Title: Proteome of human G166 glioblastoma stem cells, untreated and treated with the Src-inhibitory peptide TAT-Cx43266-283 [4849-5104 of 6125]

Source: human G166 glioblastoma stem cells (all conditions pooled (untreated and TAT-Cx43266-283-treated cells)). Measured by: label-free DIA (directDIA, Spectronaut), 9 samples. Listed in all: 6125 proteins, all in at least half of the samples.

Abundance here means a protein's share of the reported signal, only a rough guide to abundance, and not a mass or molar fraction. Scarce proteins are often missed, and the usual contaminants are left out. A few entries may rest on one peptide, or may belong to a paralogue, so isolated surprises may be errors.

Rank	Symbol	Abundance (ppm)	Seen in
4849	B4GALNT1	11	9/9
4850	MCL1	11	9/9
4851	P4HA2	11	9/9
4852	ESF1	11	9/9
4853	GPAM	11	9/9
4854	MTSS2	11	9/9
4855	IDH3G	11	9/9
4856	CCND1	11	9/9
4857	INTS6	11	9/9
4858	RHPN2	11	9/9
4859	FNBP1	11	9/9
4860	SDHAF2	11	9/9
4861	MYSM1	11	9/9
4862	MID1IP1	11	9/9
4863	GAS6	11	9/9
4864	GPN2	11	9/9
4865	IFT46	11	9/9
4866	IPO11	11	9/9
4867	ZDHHC5	11	9/9
4868	PCDH17	11	9/9
4869	MTERF1	11	9/9
4870	SIRT1	11	9/9
4871	ECSIT	11	9/9
4872	VPS8	11	9/9
4873	ARNT	11	9/9
4874	ARMC8	11	9/9
4875	ELAVL1	11	9/9
4876	CNTNAP3B/CNTNAP3	11	8/9
4877	FAM111A	11	9/9
4878	FMN2	11	9/9
4879	CFDP1	11	9/9
4880	SPRYD7	11	9/9
4881	DCP1B	11	9/9
4882	ALG12	11	9/9
4883	VMA22	11	9/9
4884	SCLY	11	9/9
4885	SLC38A10	11	9/9
4886	PYURF	11	9/9
4887	HAUS3	11	9/9
4888	RNF138	11	8/9
4889	RAB11FIP5	11	9/9
4890	VARS2	11	9/9
4891	GMIP	11	9/9
4892	VPS36	11	9/9
4893	INTS12	11	9/9
4894	TMEM68	11	9/9
4895	CMTM8	11	6/9
4896	KCTD4	11	9/9
4897	KLHL11	11	9/9
4898	GLYR1	11	9/9
4899	MED9	11	9/9
4900	ZYG11B	11	9/9
4901	RNF14	11	9/9
4902	DNASE1L1	11	9/9
4903	SETD1A	11	9/9
4904	MTRES1	11	9/9
4905	AP3M2	11	9/9
4906	GTSE1	11	9/9
4907	ACTR5	11	9/9
4908	DCUN1D3	11	9/9
4909	IGSF3	11	9/9
4910	ATAT1	11	9/9
4911	NF1	11	9/9
4912	FER	11	9/9
4913	AHCYL2	11	9/9
4914	SYNCRIP	11	9/9
4915	GBA2	11	8/9
4916	ATP5IF1	11	9/9
4917	PRCC	11	9/9
4918	CPT1A	11	9/9
4919	GUF1	10	9/9
4920	MAN1A1	10	9/9
4921	NAA16	10	9/9
4922	SIPA1	10	9/9
4923	CLK2	10	9/9
4924	FOXRED1	10	9/9
4925	STX10	10	9/9
4926	URB2	10	9/9
4927	IRAK4	10	9/9
4928	MPRIP	10	9/9
4929	GPRIN1	10	9/9
4930	ZFAND1	10	9/9
4931	DDX31	10	9/9
4932	ZMIZ1	10	9/9
4933	AUTS2	10	9/9
4934	FZD7/FZD2	10	9/9
4935	SRSF1	10	9/9
4936	PHLDB2	10	9/9
4937	ITPKA	10	9/9
4938	TFAP2C	10	9/9
4939	EFR3A	10	9/9
4940	IFIH1	10	9/9
4941	CAMKK2	10	9/9
4942	MAN2B2	10	9/9
4943	NFKB2	10	9/9
4944	ANKRD52	10	9/9
4945	FLYWCH1	10	9/9
4946	NRP1	10	9/9
4947	TMEM9B	10	9/9
4948	ZNF740	10	9/9
4949	DTNA	10	8/9
4950	DPH6	10	9/9
4951	VIPAS39	10	9/9
4952	PLXNB1	10	9/9
4953	MTPAP	10	9/9
4954	N4BP1	10	9/9
4955	POU3F2	10	8/9
4956	CACTIN	10	9/9
4957	GPNMB	10	9/9
4958	ARHGEF10	10	9/9
4959	ISG20	10	9/9
4960	GTF2E2	10	9/9
4961	ZCCHC8	10	9/9
4962	CENPK	10	9/9
4963	EIF2B4	10	9/9
4964	PDCD2	10	9/9
4965	HEATR5A	10	9/9
4966	SMCHD1	10	9/9
4967	CGAS	10	8/9
4968	TRIM14	10	9/9
4969	SYVN1	10	9/9
4970	HMG20A	10	9/9
4971	TRIM9	10	9/9
4972	ATXN1	10	9/9
4973	SP100	10	9/9
4974	DUS1L	10	9/9
4975	CYP2U1	10	9/9
4976	KIAA0319L	10	9/9
4977	ZFYVE1	10	9/9
4978	CSDE1	10	9/9
4979	TUSC1	10	9/9
4980	TTI2	10	9/9
4981	ZNHIT3	10	8/9
4982	ABHD5	10	9/9
4983	COX18	10	9/9
4984	TIMP3	10	9/9
4985	HLCS	10	8/9
4986	RNASEH1	10	9/9
4987	AKR1C1	10	9/9
4988	GK	10	9/9
4989	ECT2	9.9	9/9
4990	REXO4	9.9	9/9
4991	DIPK2A	9.9	9/9
4992	KMT2A	9.9	9/9
4993	MTFR1L	9.9	9/9
4994	SP3	9.9	9/9
4995	PBRM1	9.9	9/9
4996	MTCL2	9.9	9/9
4997	DDA1	9.9	9/9
4998	DGKQ	9.9	9/9
4999	MCEE	9.8	9/9
5000	DNM1	9.8	9/9
5001	VPS13D	9.8	9/9
5002	HACE1	9.8	9/9
5003	APAF1	9.8	9/9
5004	TPRKB	9.8	9/9
5005	NDUFA11	9.8	9/9
5006	WDR62	9.8	9/9
5007	DNAJC2	9.8	9/9
5008	EP400	9.8	9/9
5009	CTBS	9.8	9/9
5010	CFAP97	9.8	9/9
5011	ELP4	9.7	9/9
5012	TNIK	9.7	9/9
5013	EXOC6B	9.7	9/9
5014	FAM83D	9.7	9/9
5015	RINT1	9.7	9/9
5016	AP4M1	9.7	9/9
5017	MAGED1	9.7	9/9
5018	XPR1	9.7	9/9
5019	UXS1	9.7	9/9
5020	PTPRG	9.7	9/9
5021	SYNRG	9.7	9/9
5022	NT5C3B	9.7	9/9
5023	ATP11B	9.7	9/9
5024	PRPF38B	9.7	9/9
5025	EFL1	9.6	9/9
5026	RBBP9	9.6	9/9
5027	SNCG	9.6	9/9
5028	NCOA1	9.6	9/9
5029	CADM1	9.6	9/9
5030	RBM19	9.6	9/9
5031	HOXB7	9.6	9/9
5032	DYNC2H1	9.6	9/9
5033	CHURC1	9.6	9/9
5034	CACUL1	9.5	9/9
5035	SOAT1	9.5	9/9
5036	SNX33	9.5	9/9
5037	GGA1	9.5	9/9
5038	CDCA2	9.5	9/9
5039	MAPKAPK3	9.5	9/9
5040	TGFBR1	9.5	9/9
5041	C2CD5	9.5	9/9
5042	PTPRK	9.5	9/9
5043	GRB10	9.4	8/9
5044	NDRG1	9.4	9/9
5045	CAMK2G	9.4	9/9
5046	CCDC82	9.4	9/9
5047	DHX40	9.4	9/9
5048	PRADC1	9.4	8/9
5049	DOCK9	9.3	9/9
5050	RAD18	9.3	9/9
5051	PRMT6	9.3	9/9
5052	HDAC3	9.3	9/9
5053	DMAC2	9.3	9/9
5054	RBM4B	9.3	9/9
5055	SPDL1	9.3	9/9
5056	GPS2	9.3	9/9
5057	RNF214	9.3	9/9
5058	FLVCR1	9.3	9/9
5059	CETN2	9.3	9/9
5060	TMEM222	9.3	9/9
5061	SIKE1	9.3	9/9
5062	WSB1	9.3	9/9
5063	DNAJB5	9.3	9/9
5064	SYNPO	9.3	9/9
5065	MAF1	9.3	8/9
5066	TAOK1	9.3	8/9
5067	TSEN2	9.3	9/9
5068	LIN54	9.3	9/9
5069	TONSL	9.3	9/9
5070	ASXL2	9.3	8/9
5071	ERLEC1	9.3	9/9
5072	SAPCD2	9.3	9/9
5073	ARVCF	9.2	9/9
5074	PRIMPOL	9.2	9/9
5075	AURKB	9.2	9/9
5076	STX3	9.2	9/9
5077	FREM2	9.2	9/9
5078	TTYH3	9.2	9/9
5079	MFSD6	9.2	9/9
5080	PPP1R11	9.2	9/9
5081	ACOX3	9.2	9/9
5082	RFX1	9.2	9/9
5083	CCDC86	9.2	9/9
5084	ASB3	9.2	9/9
5085	KDM4B	9.2	9/9
5086	TMEM41B	9.2	9/9
5087	RAB9B	9.2	9/9
5088	GTF3C5	9.1	9/9
5089	NSD3	9.1	9/9
5090	STARD13	9.1	9/9
5091	MON1B	9.1	9/9
5092	THBS1	9.1	9/9
5093	RNPC3	9.1	9/9
5094	ZEB2	9.1	9/9
5095	UBQLN4	9.1	9/9
5096	WHAMM	9.1	9/9
5097	APBB2	9.1	9/9
5098	GRK6	9	7/9
5099	AKAP11	9	9/9
5100	UBAP2	9	9/9
5101	FRMD6	9	9/9
5102	LMBRD1	9	9/9
5103	GLT8D1	9	9/9
5104	ENTPD2	9	9/9